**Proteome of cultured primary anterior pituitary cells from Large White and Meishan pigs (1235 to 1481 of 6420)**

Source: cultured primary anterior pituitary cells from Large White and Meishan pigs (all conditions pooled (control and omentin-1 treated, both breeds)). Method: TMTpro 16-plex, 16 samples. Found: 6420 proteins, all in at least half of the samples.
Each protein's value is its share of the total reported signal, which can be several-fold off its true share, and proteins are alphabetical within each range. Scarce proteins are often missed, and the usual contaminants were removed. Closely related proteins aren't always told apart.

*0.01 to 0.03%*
A0A286ZSN6 Thymopoietin
A0A5G2R7F0 Glutathione S-transferase
ABHD12 Lysophosphatidylserine lipase ABHD12 [I3LGA2]
ABHD6 Abhydrolase domain containing 6, acylglycerol lipase [A0A287A2V4]
ABI1 Abl interactor 1 [F1RTW7]
ACAD11 Acyl-CoA dehydrogenase family member 11 [F1SNT1]
ACAT2 Acetyl-CoA acetyltransferase 2 [A0A287AHQ0]
ACOT7 Acyl-CoA thioesterase 7 [A0A287BB59]
ACOX3 Acyl-coenzyme A oxidase [A0A287BF51]
ACTR1A Alpha-centractin [F2Z5G5]
AK4 Adenylate kinase 4, mitochondrial [B1NI70]
ALG2 Alpha-1,3/1,6-mannosyltransferase ALG2 [F1SSE6]
ANKFY1 Ankyrin repeat and FYVE domain containing 1 [A0A287B5D6]
ANO10 Anoctamin [F1SRD2]
AP1M2 AP-1 complex subunit mu-2 [I3LE99]
ARFIP1 ADP ribosylation factor interacting protein 1 [A0A287B8Z3]
ARG2 Arginase [F1SA26]
ARPC1A Actin-related protein 2/3 complex subunit [F1REX9]
ARPC1B Actin-related protein 2/3 complex subunit [B5APU6]
ASCC3 Activating signal cointegrator 1 complex subunit 3 [A0A287AF88]
ATIC Bifunctional purine biosynthesis protein ATIC [B3VMR0]
ATP6V0A2 V-type proton ATPase subunit a [A0A4X1UMB6]
ATP6V1E1 V-type proton ATPase subunit E 1 [K9J4U3]
ATP9A Phospholipid-transporting ATPase [K7GQ24]
ATXN2L Ataxin 2 like [A0A287AHN2]
B2M Beta-2-microglobulin [Q07717]
BAG6 Large proline-rich protein BAG6 [A5D9M6]
BAIAP2L1 BAR/IMD domain containing adaptor protein 2 like 1 [F1RFK7]
BICD2 BICD cargo adaptor 2 [A0A287AJT8]
C1GALT1C1 C1GALT1-specific chaperone 1 [F1RUC2]
CAPRIN1 Caprin-1 isoform 1 [F1SGS6]
CCDC51 Coiled-coil domain containing 51 [F1SKM5]
CD47 Leukocyte surface antigen CD47 [Q9GKE8]
CDV3 CDV3 homolog [I3LUE6]
CHID1 Chitinase domain-containing protein 1 [F1RZ01]
CHORDC1 Cysteine and histidine-rich domain-containing protein 1 [A9YUB1]
CHP1 Calcineurin B homologous protein 1 [A0A8D1HEQ6]
CLCC1 Chloride channel CLIC-like protein 1 [F1S5Y7]
CMPK1 UMP-CMP kinase [Q29561]
COL5A1 Collagen type V alpha 1 chain [F1S021]
COMT Catechol O-methyltransferase [Q99028]
COPG2 Coatomer subunit gamma [F1SNE9]
COQ8B Coenzyme Q8B [A0A5G2QTC7]
CORO1B Coronin [F1RUX1]
COTL1 Coactosin like F-actin binding protein 1 [A0A287AJU1]
CPM Carboxypeptidase M [I3LTE1]
CSNK2B Casein kinase II subunit beta [P67872]
CTPS1 CTP synthase [A0A287B3Y5]
CTSB Cathepsin B [A1E295]
CTSL Procathepsin L [Q28944]
CUL4B Cullin 4B [F1RUC1]
CYFIP1 Cytoplasmic FMR1 interacting protein 1 [A0A8W4FEI6]
DBT Dihydrolipoamide acetyltransferase component of pyruvate dehydrogenase complex [A0A5G2QFH7]
DDX18 ATP-dependent RNA helicase [I3L7B7]
DDX23 RNA helicase [F1SPN4]
DHRS1 Dehydrogenase/reductase 1 [F1SGQ0]
DNAJA2 DnaJ heat shock protein family (Hsp40) member A2 [F1RP05]
DNAJC11 DnaJ heat shock protein family (Hsp40) member C11 [F1RIJ5]
DNM1L Dynamin-1-like protein [A0A287BMW9]
DYNC1I2 Cytoplasmic dynein 1 intermediate chain 2 [F1S087]
EFHD2 EF-hand domain family member D2 [F1SUW3]
EHD3 EH domain containing 3 [A0A480REB3]
EIF2S3 Eukaryotic translation initiation factor 2 subunit 3 [P20461]
EIF3G Eukaryotic translation initiation factor 3 subunit G [F1S3I3]
EIF3I Eukaryotic translation initiation factor 3 subunit I [A0A8W4FDZ3]
EIF3J Eukaryotic translation initiation factor 3 subunit J [A0A5G2R3H6]
EIF3M Eukaryotic translation initiation factor 3 subunit M [F1SGR0]
EIF4A3 Eukaryotic initiation factor 4A-III [A6M931]
EIF4B Eukaryotic translation initiation factor 4B [A0A287AT83]
ELAC2 Zinc phosphodiesterase ELAC protein 2 [A0A5G2R074]
EMC3 ER membrane protein complex subunit 3 [A0A4X1UUJ9]
EMC7 ER membrane protein complex subunit 7 [I3LRK6]
EPB41 Protein 4.1 [A0A287BDW2]
EPB41L5 Band 4.1-like protein 5 [A0A287A2Z5]
EPS15L1 Epidermal growth factor receptor pathway substrate 15 like 1 [A0A287B5N2]
EXOG Exo/endonuclease G [F1SJT1]
EXTL3 Exostosin like glycosyltransferase 3 [F1RJQ6]
FAHD2A Fumarylacetoacetase-like C-terminal domain-containing protein [A0A5G2R332]
FASTKD2 FAST kinase domain-containing protein 2, mitochondrial [F1SHC9]
FBL Fibrillarin [I3L5T3]
FERMT1 FERM domain containing kindlin 1 [F1SBL4]
FERMT2 FERM domain containing kindlin 2 [A0A5G2QJL5]
FKBP2 peptidylprolyl isomerase [A0A4X1VG74]
FUS FUS RNA binding protein [K7GSY7]
FXR1 RNA-binding protein FXR1 [I3LH62]
G3BP1 G3BP stress granule assembly factor 1 [A0A480DPE1]
G3BP2 G3BP stress granule assembly factor 2 [I3LPH5]
GAPVD1 GTPase activating protein and VPS9 domains 1 [A0A286ZIP1]
GART Trifunctional purine biosynthetic protein adenosine-3 [A0A8W4FJW8]
GDE1 Glycerophosphodiester phosphodiesterase 1 [I3LLY2]
GK glycerol kinase [K7GRB9]
GNPAT Dihydroxyacetone phosphate acyltransferase [A0A287B7T2]
GPRC5A G protein-coupled receptor class C group 5 member A [A0A287BNF5]
GTPBP10 GTP-binding protein 10 [F1S322]
HARS2 histidine--tRNA ligase [F1RGD8]
HCFC1 Host cell factor C1 [A0A8W4F7H9]
HIBCH 3-hydroxyisobutyryl-CoA hydrolase [A0A5G2QLF4]
HIP1R Huntingtin interacting protein 1 related [F1REX8]
HMGB2 High mobility group protein B2 [P17741]
HNRNPDL Heterogeneous nuclear ribonucleoprotein D-like isoform a [A0A286ZYE7]
HP1BP3 Heterochromatin protein 1-binding protein 3 [A0A4X1VZ89]
HPCAL1/HPCA Hippocalcin-like protein 1 [Q06AT0]
HTRA1 HtrA serine peptidase 1 [A0A5G2QK35]
ILK Integrin-linked protein kinase [A0A480Q0Y5]
ISOC1 Isochorismatase domain-containing protein 1 [F1RKJ9]
K7GNH3 Ankyrin-3
KHDRBS1 KH RNA binding domain containing, signal transduction associated 1 [I3LP11]
KIAA2013 KIAA2013 [F1RF78]
KIF15 Kinesin family member 15 [A0A287BJ51]
KLC1 Kinesin light chain [F1S9W8]
KPNA2 Importin subunit alpha [I3LS70]
LOC100153899 Serpin domain-containing protein [A0A287AT48]
LOC100737483 IF rod domain-containing protein [A0A8W4FM80]
LRRC8C Leucine rich repeat containing 8 VRAC subunit C [F1S4E4]
LSR Lipolysis stimulated lipoprotein receptor [F1RM78]
LTA4H Leukotriene A(4) hydrolase [F1SQR8]
LTBP1 Latent transforming growth factor beta binding protein 1 [A0A286ZWQ1]
MAN2B1 Alpha-mannosidase [A0A5G2R0E8]
MAPRE1 Microtubule-associated protein RP/EB family member 1 [A0A8W4FP63]
MARCKSL1 MARCKS-related protein [A0A287B4N8]
MBLAC2 Metallo-beta-lactamase domain containing 2 [A0A4X1TD59]
MCUR1 Mitochondrial calcium uniporter regulator 1 [F1RV76]
MFSD10 Major facilitator superfamily domain containing 10 [A0A480VW61]
MGAT5 alpha-1,6-mannosyl-glycoprotein 6-beta-N-acetylglucosaminyltransferase [A0A4X1ST51]
MGST1 Microsomal glutathione S-transferase 1 [P79382]
MRPL19 Large ribosomal subunit protein bL19m [A0A5G2QJX4]
MRPL24 Large ribosomal subunit protein uL24m [F1RHJ1]
MRPL38 Large ribosomal subunit protein mL38 [F1RW03]
MRPS23 Mitochondrial ribosomal protein S23 [A0A287AEW3]
MRPS34 Mitochondrial ribosomal protein S34 [A0A287AVS9]
MRPS36 Mitochondrial ribosomal protein S36 [A0A8D1N461]
MT-ND5 NADH-ubiquinone oxidoreductase chain 5 [Q9TDR1]
MTAP S-methyl-5-thioadenosine phosphorylase [F1SNK3]
MTARC2 Mitochondrial amidoxime reducing component 2 [A0A481BCG1]
MUL1 RING-type E3 ubiquitin transferase [I3LH19]
MYDGF Myeloid derived growth factor [M3UZ63]
NACA NAC-A/B domain-containing protein [A0A5G2R5U8]
NAGLU N-acetyl-alpha-glucosaminidase [A0A5G2QHV1]
NCAPD2 Condensin complex subunit 1 [F1SLS9]
NCK1 Cytoplasmic protein [I3LP69]
NDRG1 Protein NDRG1 [A0A287BKE2]
NDUFA6 NADH dehydrogenase [ubiquinone] 1 alpha subcomplex subunit 6 [F1SJP6]
NDUFA7 NADH dehydrogenase [ubiquinone] 1 alpha subcomplex subunit 7 [A0A8W4F7N8]
NDUFC2 NADH dehydrogenase [ubiquinone] 1 subunit C2 [A0A480JRW3]
NECTIN2 Nectin cell adhesion molecule 2 [B3TFD9]
NEXN Nexilin F-actin binding protein [A0A287B906]
NIT2 Omega-amidase NIT2 [F1SKY2]
NME1 Nucleoside diphosphate kinase [A0A287AS29]
NQO1 NAD(P)H dehydrogenase [quinone] 1 [A0A4X1SJ27]
NSFL1C NSFL1 cofactor p47 [F1S880]
NUP214 Nuclear pore complex protein Nup214 isoform 2 [A0A480QL67]
NXN Nucleoredoxin [I3LEF2]
OCLN Occludin [F1SK31]
ODR4 Protein odr-4 homolog [A0A5G2QBT5]
OXA1L Mitochondrial inner membrane protein OXA1L [F1S9B6]
P3H4 Endoplasmic reticulum protein SC65 [F1S0L4]
PABPC4 Polyadenylate-binding protein [A0A287BQ02]
PAFAH1B1 Platelet-activating factor acetylhydrolase IB subunit alpha [Q9GL51]
PGS1 CDP-diacylglycerol--glycerol-3-phosphate 3-phosphatidyltransferase [A0A287AUF1]
PHLDB1 Pleckstrin homology like domain family B member 1 [I3LI25]
PLAT Tissue-type plasminogen activator [Q8SQ23]
PNN Pinin [A0A4X1SUV4]
POGLUT3 KDEL motif-containing protein 2 [F1SV18]
POLR2A DNA-directed RNA polymerase subunit [I3LJR4]
POMGNT1 Protein O-linked-mannose beta-1,2-N-acetylglucosaminyltransferase [F1S3V2]
PRDX5 Peroxiredoxin-5 [A0A8D1L3X4]
PRKACA cAMP-dependent protein kinase catalytic subunit alpha [P36887]
PRPF6 Pre-mRNA-processing factor 6 [A0A287ATC4]
PSAT1 Phosphoserine aminotransferase [A0A5G2QUN4]
PSMA1 Proteasome subunit alpha type [F2Z5L7]
PSMA6 Proteasome subunit alpha type [F2Z5N0]
PSMA7 Proteasome subunit alpha type [A0A287AT18]
PSMB4 Proteasome subunit beta type-4 [Q29384]
PSMC6 Proteasome 26S subunit, ATPase 6 [A0A287BG14]
PSMD12 26S proteasome non-ATPase regulatory subunit 12 [A0A4X1SWC8]
PSPC1 Paraspeckle component 1 [A0A286ZKW2]
PTBP1 Polypyrimidine tract-binding protein 1 [Q29099]
PTPN13 Tyrosine-protein phosphatase non-receptor type 13 [I3LMD8]
RAB3GAP2 RAB3 GTPase activating non-catalytic protein subunit 2 [A0A287BB18]
RAI14 Retinoic acid induced 14 [F1SP04]
RALY RALY heteroous nuclear ribonucleoprotein [A0A286ZLQ8]
RBM25 RNA binding motif protein 25 [A0A287BQP1]
RCC2 Regulator of chromosome condensation 2 [F1SUQ8]
RFTN1 Raftlin, lipid raft linker 1 [F1RS76]
RPL12 Large ribosomal subunit protein uL11 [A0A4X1U700]
RPS11 Small ribosomal subunit protein uS17 [F2Z4Y8]
RPS15 Small ribosomal subunit protein uS19 [P62844]
RPS17 Small ribosomal subunit protein eS17 [Q6QAP7]
RPS18 Small ribosomal subunit protein uS13 [P62272]
RPS19 Small ribosomal subunit protein eS19 [Q29308]
RPS24 40S ribosomal protein S24 [A0A4X1SJK8]
RRAGC Ras-related GTP-binding protein [A0A287ASH4]
RSL1D1 Ribosomal L1 domain containing 1 [A0A481ARY0]
SAR1A Small COPII coat GTPase SAR1A [Q52NJ3]
SCCPDH Saccharopine dehydrogenase-like oxidoreductase [F1S8P1]
SEC16A Protein transport protein sec16 [A0A286ZV83]
SEC62 Translocation protein SEC62 [I3LND2]
SELENBP1 Methanethiol oxidase [F1ST01]
SERPINI1 Serpin family I member 1 [F1SH33]
SET Protein SET [F1RR69]
SF1 Splicing factor 1 [A0A287AZ25]
SFXN3 Sidoreflexin [A0A8D0VN38]
SLC25A1 Citrate transport protein [A0A5G2QHR5]
SLC25A10 Solute carrier family 25 member 10 [A0A287ASR0]
SLC25A22 Mitochondrial glutamate carrier 1 [F1RYY8]
SLC35B2 Adenosine 3-phospho 5-phosphosulfate transporter 1 [F1RQU1]
SLC38A10 Solute carrier family 38 member 10 [A0A287A4P0]
SLC39A10 Solute carrier family 39 member 10 [A0A287ARV1]
SLIRP SRA stem-loop interacting RNA binding protein [A0A4X1T454]
SNAP29 Synaptosomal-associated protein 29 [F1RKY1]
SNX2 Sorting nexin-2 [A0A286ZUZ1]
SNX3 Sorting nexin-3 [A0A4X1VF05]
SNX6 Sorting nexin [A0A5G2QPB2]
SORT1 Sortilin 1 [A0A286ZSA0]
SPATS2L SPATS2-like protein isoform d [A0A5G2QPA2]
SPP1 Osteopontin [P14287]
SPRYD4 SPRY domain containing 4 [I3L9T3]
SRSF2 Serine/arginine-rich splicing factor 2 [Q06A98]
STK10 non-specific serine/threonine protein kinase [A0A287BDH4]
SURF4 Surfeit locus protein 4 [A0A286ZQW5]
TAP1 ABC-type antigen peptide transporter [A5D9J3]
TAX1BP1 Tax1 binding protein 1 [K7GLC2]
TBCD Tubulin-specific chaperone D [F1RZZ1]
TECR Trans-2,3-enoyl-CoA reductase [A0A287BLP6]
TFG Trafficking from ER to golgi regulator [A0A4X1UXG0]
TGFB2 Transforming growth factor beta-2 proprotein [P09858]
THOP1 Thimet oligopeptidase [P47788]
TIMM23B Mitochondrial import inner membrane translocase subunit TIM23 [A0A4X1VE54]
TKFC Triokinase/FMN cyclase [F1RKQ4]
TMEM165 GDT1 family protein [A0A287AIG2]
TMEM65 Transmembrane protein 65 [A0A287A183]
TMEM87A Transmembrane protein 87A [A0A8D1ZF19]
TMSB4 Thymosin beta-4 [Q95274]
TNS1 Tensin 1 [A0A5G2R986]
TPP2 Tripeptidyl-peptidase 2 [A0A287AL38]
TTLL12 Tubulin tyrosine ligase like 12 [A0A5G2QLE8]
TXNL1 Thioredoxin like 1 [F1S1X9]
UNC45A Unc-45 myosin chaperone A [A0A5G2QDF5]
USO1 USO1 vesicle transport factor [F1RYU9]
VAMP3 Vesicle-associated membrane protein 3 [A0A287BEC7]
VANGL1 Vang-like protein [F1SAW7]
VBP1 VHL binding protein 1 [A0A4X1T8S9]
WARS2 tryptophan--tRNA ligase [A0A5G2QD05]
XPNPEP1 X-prolyl aminopeptidase 1 [A0A286ZIJ1]
YARS2 Tyrosine--tRNA ligase [I3LRC4]
YBX1 Y-box binding protein 1 [A0A8W4FPA2]
ZYX Zyxin [F1SRU2]